## Arabidopsis thaliana NRPB5A – DNA-directed RNA polymerases II and IV subunit 5A

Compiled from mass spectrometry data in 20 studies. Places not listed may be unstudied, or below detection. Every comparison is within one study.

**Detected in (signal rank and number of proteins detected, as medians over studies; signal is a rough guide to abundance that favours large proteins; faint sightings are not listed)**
- root — rank 1500 of 7100 (4 studies, 1000 to 3100)
- embryo — rank 890 of 1900 (1 study)
- seed — rank 1900 of 7800 (1 study)
- cultured cells — rank 1400 of 3500 (3 studies, 780 to 2100)
- cell suspension culture — rank 2000 of 4800 (1 study)
- seedling — rank 2300 of 4900 (5 studies, 2100 to 2900)
- shoot — rank 3200 of 5000 (2 studies, 2300 to 4000)
- whole plant — rank 4300 of 8500 (2 studies, 3500 to 5100)

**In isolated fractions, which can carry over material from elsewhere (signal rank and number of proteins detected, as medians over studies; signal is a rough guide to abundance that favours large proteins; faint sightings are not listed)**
- leaf nuclei, nuclear extract — rank 240 of 1600 (1 study)
- inflorescence, nuclei-enriched extract — rank 540 of 3200 (1 study)

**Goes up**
- phosphite vs phosphate-starved — Arabidopsis thaliana suspension cell cultures — 1.6× (n=4)

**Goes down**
- imbibed (48 h) vs after-ripened seeds, monosomal fraction — seeds of Arabidopsis thaliana accession Cvi-0 — 2.7× (n=3)
- Cvi-0 vs Col-0, imbibed seeds, monosomal fraction — seeds of Arabidopsis thaliana accession Cvi-0 vs seeds of Arabidopsis thaliana accession Col-0 — 4× (n=3)

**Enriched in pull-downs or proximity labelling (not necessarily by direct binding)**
- NRPD1-3xFLAG pull-down vs nrpd1-3 mutant without tag — anti-FLAG pull-downs from flowers of Arabidopsis thaliana — 6.2× (n=3)